== GPN-loop GTPase (NCU04507), Neurospora crassa [Q7RY56] ==

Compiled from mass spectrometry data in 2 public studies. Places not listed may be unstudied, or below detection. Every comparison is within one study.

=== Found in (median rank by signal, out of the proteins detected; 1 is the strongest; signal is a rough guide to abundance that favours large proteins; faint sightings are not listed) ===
- conidia | #1800 of 3600 (1 study)
- cultured cells | #1800 of 2800 (1 study)
- mycelium | #2300 of 3600 (1 study)